## Homo sapiens AFG3L2 – Mitochondrial inner membrane m-AAA protease component AFG3L2 (entries 1 to 250 of 1001)

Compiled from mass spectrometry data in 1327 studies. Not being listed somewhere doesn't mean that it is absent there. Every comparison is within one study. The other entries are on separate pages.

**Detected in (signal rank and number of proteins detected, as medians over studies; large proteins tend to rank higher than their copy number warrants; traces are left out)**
iPSC-derived cardioids [#75 of 4600 (1 study)]
RC-K8 cells [#200 of 7800 (1 study)]
cervical squamous cell carcinoma cells [#180 of 6300 (1 study)]
MEL202 R625G-DEG cells [#200 of 7900 (1 study)]
prefrontal cortex [#260 of 8500 (1 study)]
giant cell tumor of bone cells [#240 of 7000 (1 study)]
GSC456 glioblastoma stem cells [#250 of 7000 (1 study)]
proximal tubular epithelial cells [#240 of 6400 (1 study)]
K029A cells [#270 of 6600 (1 study)]
Huh7 cells (Homo sapiens with SARS coronavirus) [#270 of 6500 (1 study)]
Huh7 cells (Homo sapiens with MERS coronavirus) [#290 of 6900 (1 study)]
CA1 region of hippocampus [#270 of 5300 (1 study)]
UPMM3 cells [#210 of 3200 (1 study)]
occipital artery [#240 of 4200 (1 study)]
kidney tubules [#270 of 5000 (1 study)]
GP2d cells [#320 of 6200 (1 study)]
UPMM2 cells [#230 of 3000 (1 study)]
naive pluripotent stem cells [#280 of 4300 (1 study)]
N/TERT-1 keratinocytes [#350 of 6900 (1 study)]
right atrium [#320 of 5200 (2 studies, 280 to 360)]
testis [#340 of 5700 (1 study)]
kidney tubulointerstitium [#380 of 6800 (1 study)]
OCI-Ly1 cells [#410 of 7900 (1 study)]
astrocytes (Homo sapiens with Human immunodeficiency virus 1 with Severe acute respiratory syndrome coronavirus 2) [#350 of 5600 (1 study)]
ovarian clear cell carcinoma cells [#370 of 6100 (1 study)]
retinal pigment epithelium [#400 of 7100 (1 study)]
OE19 cells [#270 of 3200 (1 study)]
induced hepatocytes [#370 of 5900 (1 study)]
left ventricle [#340 of 5000 (5 studies, 210 to 510)]
iPSC-derived neural cells [#440 of 8300 (1 study)]
UPMD2 cells [#280 of 3200 (1 study)]
MCF7 and T47D cells [#440 of 7400 (1 study)]
Purkinje cells [#300 of 3400 (1 study)]
OMM2.3 cells [#300 of 3300 (1 study)]
SNU-C5 cells (Homo sapiens with Escherichia coli) [#500 of 9100 (1 study)]
left atrium [#380 of 5300 (1 study)]
LNCaP AI cells [#440 of 6700 (1 study)]
entorhinal cortex [#380 of 4800 (1 study)]
SNU-C5 cells [#480 of 8000 (1 study)]
temporal artery [#350 of 4200 (1 study)]
perirhinal cortex [#390 of 4900 (1 study)]
gastric tumor tissue [#220 of 1500 (1 study)]
oocytes [#250 of 1900 (1 study)]
MDA-MB-468 cells [#420 of 5600 (5 studies, 260 to 960)]
osteosarcoma cells [#480 of 7100 (1 study)]
NUGC-4 cells [#280 of 2300 (1 study)]
kidney cortex [#400 of 4600 (2 studies, 340 to 450)]
astrocytes (Homo sapiens with Severe acute respiratory syndrome coronavirus 2) [#440 of 5600 (1 study)]
valve interstitial cells [#520 of 7600 (1 study)]
NALM-6 cells [#540 of 8100 (1 study)]
craniopharyngioma [#360 of 3600 (1 study)]
interventricular septum [#440 of 5400 (1 study)]
RH36 cells [#390 of 4300 (1 study)]
iPSC-derived neuronal cells [#530 of 7600 (1 study)]
MD55A3 cells [#540 of 7700 (1 study)]
left atrial appendage [#290 of 2200 (1 study)]
KYSE-270 cells [#580 of 8300 (1 study)]
skin tumor [#530 of 6500 (1 study)]
PEO1 cells [#520 of 6300 (1 study)]
pancreatic neuroendocrine neoplasm [#550 of 7000 (1 study)]
urothelial cells [#580 of 7500 (1 study)]
stem cell-derived cardiomyocyte aggregates [#420 of 4000 (1 study)]
92-1 cells [#360 of 2900 (1 study)]
Hs 578T cells [#510 of 5800 (1 study)]
MRC-5 cells [#520 of 5900 (1 study)]
urothelial cells (Homo sapiens with BK polyomavirus) [#590 of 7500 (1 study)]
NCI-H660 cells [#660 of 9500 (1 study)]
cancer cell lines [#570 of 6900 (2 studies, 460 to 670)]
JJN-3 cells [#630 of 8400 (1 study)]
MRC-5 cells (Homo sapiens with Simian adenovirus Y25 with Severe acute respiratory syndrome coronavirus 2) [#530 of 5900 (1 study)]
UMRC-2 cells [#340 of 2400 (1 study)]
urothelial tumoroids [#430 of 3800 (1 study)]
LNCaP cells [#490 of 5000 (8 studies, middle half 330 to 740)]
Panc 10.05 cells [#520 of 5500 (1 study)]
left ventricle myocardium [#360 of 2700 (3 studies, 350 to 750)]
bladder cancer cell lines [#490 of 4900 (1 study)]
D283 Med cells [#690 of 9600 (1 study)]
BT-549 cells [#600 of 7000 (3 studies, 550 to 2000)]
ME-1 cells [#540 of 5800 (1 study)]
HCCLM3 cells [#550 of 5800 (1 study)]
kidney tubular epithelial cells [#690 of 9200 (1 study)]
pleura [#540 of 5500 (1 study)]
TT cells [#650 of 8100 (1 study)]
THP-1 macrophages (Homo sapiens with Vaccinia virus) [#620 of 7200 (1 study)]
BT-474 cells [#640 of 7700 (2 studies, 110 to 1200)]
gastric cancer cell lines [#640 of 7500 (1 study)]
heart left ventricle [#410 of 3100 (5 studies, 110 to 550)]
SU.86.86 cells [#660 of 7900 (1 study)]
heart [#390 of 2800 (5 studies, 190 to 600)]
HFFF-TERT fibroblasts (Homo sapiens with Human betaherpesvirus 5) [#620 of 7000 (2 studies, 430 to 810)]
right ventricle myocardium [#380 of 2600 (1 study)]
fibroblasts (Homo sapiens with Human betaherpesvirus 5) [#620 of 6900 (1 study)]
HPAC cells [#600 of 6100 (1 study)]
A549 cells (Homo sapiens with Simian adenovirus Y25 with Severe acute respiratory syndrome coronavirus 2) [#610 of 6400 (1 study)]
A549-hACE2 cells (Homo sapiens with Severe acute respiratory syndrome coronavirus 2) [#630 of 6700 (1 study)]
Caco-2 cells (Homo sapiens with Severe acute respiratory syndrome coronavirus 2) [#550 of 5100 (4 studies, 340 to 820)]
blood platelets [#440 of 3200 (3 studies, 340 to 1200)]
KCNR cells [#730 of 8700 (1 study)]
MKN45 cells [#390 of 2400 (1 study)]
iPSC-derived retinal pigment epithelium [#680 of 7600 (1 study)]
1BR3-hTERT cells [#680 of 7400 (1 study)]
pericytes (Homo sapiens with Severe acute respiratory syndrome coronavirus 2) [#630 of 6500 (1 study)]
cardiac microtissue [#450 of 3300 (1 study)]
OV231 cells [#670 of 7200 (1 study)]
iPSC-derived cardiac cells [#660 of 6800 (1 study)]
293T cells (Homo sapiens with Severe acute respiratory syndrome coronavirus 2) [#690 of 7600 (1 study)]
KBM-7 cells [#700 of 7500 (1 study)]
A549-hACE2 cells [#660 of 6700 (1 study)]
myocardium [#430 of 2800 (1 study)]
MCF7-TR cells [#450 of 3100 (1 study)]
Ewing sarcoma xenograft tumors (Homo sapiens with Mus musculus) [#610 of 5600 (1 study)]
jejunal enterocytes [#640 of 6200 (1 study)]
renal proximal tubular epithelial cells [#710 of 7500 (1 study)]
renal proximal tubular epithelial cells (Homo sapiens with BK polyomavirus) [#710 of 7500 (1 study)]
ML-2 cells [#630 of 5800 (1 study)]
NCI-H929 cells [#770 of 8500 (1 study)]
LS180 cells [#870 of 11000 (1 study)]
pericytes [#680 of 6500 (1 study)]
WM239A cells [#720 of 7200 (1 study)]
colon goblet cells [#700 of 6800 (1 study)]
pericytes (Homo sapiens with Human immunodeficiency virus 1 with Severe acute respiratory syndrome coronavirus 2) [#690 of 6500 (1 study)]
cardiac organoids [#620 of 5200 (2 studies, 480 to 750)]
MDA-MB-435 cells [#380 of 2000 (1 study)]
induced neurons [#660 of 5900 (5 studies, 220 to 920)]
midbrain organoids [#680 of 6300 (1 study)]
osteoblasts [#730 of 7100 (1 study)]
U1 cells (Homo sapiens with Human immunodeficiency virus 1) [#700 of 6400 (1 study)]
premotor cortex [#530 of 3700 (1 study)]
CHME3 cells [#540 of 3800 (1 study)]
Calu-3 cells [#760 of 7400 (2 studies, 260 to 1200)]
bile duct [#600 of 4600 (1 study)]
soleus muscle [#610 of 4700 (2 studies, 540 to 670)]
NCI-H292 cells [#400 of 2000 (1 study)]
ovarian carcinoma [#600 of 4400 (1 study)]
synovial membrane [#760 of 7000 (1 study)]
cultured cancer cells [#830 of 8300 (1 study)]
NCI-H1568 cells [#770 of 7200 (1 study)]
KMS-34 cells [#620 of 4700 (1 study)]
iris [#480 of 2800 (1 study)]
liver spheroids [#560 of 3700 (2 studies, 380 to 740)]
acute myeloid leukemia cells [#600 of 4300 (1 study)]
tumor [#730 of 6200 (1 study)]
HFFF2 cells (Homo sapiens with Human betaherpesvirus 5) [#760 of 6800 (1 study)]
PLB-985 cells [#710 of 5900 (1 study)]
SK-MEL-28 cells [#780 of 7000 (2 studies, 770 to 780)]
embryoid bodies [#790 of 7200 (1 study)]
KG-1 cells [#730 of 6000 (1 study)]
Hep3B2.1-7 cells [#760 of 6600 (1 study)]
muscle-tendon tissue [#520 of 3000 (1 study)]
temporal cortex [#650 of 4800 (2 studies, 540 to 770)]
VL-17A cells [#750 of 6100 (1 study)]
KM12 cells [#710 of 5500 (2 studies, 410 to 1000)]
NCI-H23 cells [#710 of 5400 (2 studies, 400 to 1000)]
cerebral cortex [#720 of 5500 (5 studies, 400 to 870)]
stem cell-derived cerebral organoids [#720 of 5600 (1 study)]
PeTa cells [#590 of 3700 (1 study)]
Huh7 cells (Homo sapiens with Severe acute respiratory syndrome coronavirus 2) [#750 of 5900 (2 studies, 400 to 1100)]
RKO cells [#730 of 5600 (8 studies, middle half 640 to 890)]
COR-L24 cells [#910 of 8500 (1 study)]
SaOS-2 cells [#830 of 7000 (1 study)]
pancreatic islets [#760 of 5800 (2 studies, 260 to 1300)]
OVCAR-3 cells [#920 of 8700 (2 studies, 450 to 1400)]
OVCAR-8 cells [#800 of 6300 (2 studies, 500 to 1100)]
SKM-1 cells [#780 of 6000 (1 study)]
Calu-3 cells (Homo sapiens with Severe acute respiratory syndrome coronavirus 2) [#870 of 7400 (4 studies, 380 to 2400)]
SW1710 cells [#510 of 2500 (1 study)]
Mast97 cells [#950 of 8700 (1 study)]
adrenal gland [#820 of 6300 (3 studies, 700 to 1500)]
SIG-M5 cells [#790 of 5800 (1 study)]
peripheral blood mononuclear cells [#800 of 5900 (5 studies, 400 to 2500)]
SW480 cells [#860 of 6900 (7 studies, 450 to 1600)]
A549-ACE2 cells (Homo sapiens with Severe acute respiratory syndrome coronavirus 2) [#780 of 5700 (3 studies, 220 to 1400)]
SEM cells [#940 of 8100 (1 study)]
substantia nigra [#740 of 5000 (2 studies, 590 to 890)]
parietal cortex [#640 of 3700 (1 study)]
NCM460 cells [#390 of 1300 (1 study)]
WaGa cells (Homo sapiens with Merkel cell polyomavirus) [#680 of 4200 (1 study)]
SKOV3-IP1 cells [#840 of 6300 (1 study)]
U937 cells [#780 of 5400 (6 studies, 330 to 2000)]
QH cells [#630 of 3500 (1 study)]
LS1034 cells [#950 of 7900 (1 study)]
SNU-423 cells [#870 of 6600 (1 study)]
nasal mucosa [#680 of 4000 (1 study)]
RPMI 8226 cells [#610 of 3200 (2 studies, 410 to 810)]
adipocytes [#660 of 3700 (2 studies, 410 to 910)]
RS4;11 cells [#830 of 5800 (1 study)]
LUHMES cells [#750 of 4700 (2 studies, 470 to 1000)]
MAST109 cells [#1000 of 8700 (1 study)]
Kasumi-1 cells [#800 of 5200 (2 studies, 610 to 980)]
SiHa cells (Homo sapiens with Human papillomavirus type 16) [#690 of 3900 (1 study)]
A673 cells [#850 of 5900 (2 studies, 270 to 1400)]
hippocampal graft (Homo sapiens with Mus musculus) [#970 of 7600 (1 study)]
differentiated neural progenitor cells [#850 of 5900 (1 study)]
pancreatic tumor epithelium [#630 of 3200 (1 study)]
MKL-1 cells (Homo sapiens with Merkel cell polyomavirus) [#700 of 3900 (1 study)]
Merkel cell carcinoma xenograft tumor (Homo sapiens with Mus musculus) [#1200 of 11000 (1 study)]
pancreatic cancer cells [#890 of 6300 (3 studies, 260 to 1500)]
HL-60 cells [#760 of 4600 (6 studies, 290 to 2500)]
aortic smooth muscle cells [#820 of 5300 (1 study)]
A549-ACE2 cells [#860 of 5700 (3 studies, 200 to 1400)]
cortical organoids [#790 of 4900 (4 studies, 520 to 870)]
U2OS cells [#840 of 5400 (17 studies, middle half 490 to 1500)]
iPSC-derived cardiomyocytes [#780 of 4600 (8 studies, middle half 500 to 1000)]
A549-ACE2 cells (Homo sapiens with Severe acute respiratory syndrome-related coronavirus) [#860 of 5700 (1 study)]
hippocampus [#740 of 4100 (4 studies, 520 to 960)]
urothelial tumor cells [#700 of 3700 (1 study)]
AML cells [#880 of 5800 (4 studies, 580 to 2800)]
BT12 cells [#560 of 2400 (1 study)]
1321N1 cells [#1200 of 11000 (1 study)]
cerebellum [#710 of 3700 (5 studies, 380 to 1300)]
tumor pericytes [#860 of 5600 (1 study)]
frontal cortex [#730 of 3900 (4 studies, 700 to 1500)]
transplanted colon organoids [#800 of 4700 (1 study)]
HFFF2 cells [#960 of 6700 (1 study)]
jejunal mucosa [#940 of 6400 (1 study)]
skeletal muscle fibers [#550 of 2200 (7 studies, 320 to 1100)]
bone marrow mesenchymal stem cells [#880 of 5500 (2 studies, 800 to 960)]
HBLAK cells [#580 of 2400 (1 study)]
GAMG cells [#990 of 7000 (2 studies, 600 to 1400)]
451Lu cells [#750 of 4000 (1 study)]
metastatic pancreatic ductal adenocarcinoma tumor [#1000 of 7000 (1 study)]
CD34+ hematopoietic stem/progenitor cells [#1000 of 7000 (1 study)]
OKF6/TERT1 cells [#770 of 4100 (1 study)]
myospheres [#600 of 2500 (1 study)]
MIA PaCa-2 cells [#860 of 5200 (12 studies, middle half 560 to 1000)]
MV4-11 cells [#960 of 6300 (6 studies, 820 to 2200)]
breast cell lines [#580 of 2300 (1 study)]
iPSC-derived macrophages [#810 of 4500 (4 studies, 700 to 1100)]
MDA-MB-231-LM2 cells [#900 of 5600 (1 study)]
OCI-AML2 cells [#880 of 5200 (2 studies, 800 to 950)]
CHLA-266 cells [#640 of 2700 (1 study)]
AMO-1 cells [#760 of 3900 (2 studies, 580 to 940)]
cultured breast cell line [#1000 of 6900 (1 study)]
DKFZ-BT66 cells [#930 of 5700 (1 study)]
pancreatic stroma [#900 of 5300 (1 study)]
embryonic stem cells [#1000 of 7100 (6 studies, 480 to 1600)]
MEG-01 cells [#1100 of 7300 (2 studies, 390 to 1700)]
T-ALL cells [#1100 of 7500 (1 study)]
thyroid [#580 of 2200 (1 study)]
VCaP cells [#980 of 6300 (2 studies, 660 to 1300)]
SK-OV-3 cells [#820 of 4400 (4 studies, 550 to 1400)]
low-grade serous ovarian carcinoma cell lines [#920 of 5500 (1 study)]
JeKo-1 cells [#930 of 5500 (1 study)]
SD-1 cells [#950 of 5700 (1 study)]
VM-Cub-1 cells [#620 of 2400 (1 study)]
induced pluripotent stem cells [#1000 of 7000 (20 studies, middle half 790 to 1300)]
temporal lobe [#780 of 3800 (1 study)]
OCI-AML5 cells [#970 of 5900 (1 study)]
fibroblasts (Homo sapiens with Murine respirovirus) [#1100 of 7300 (1 study)]
glioma stem cells [#1100 of 7000 (3 studies, 1000 to 1400)]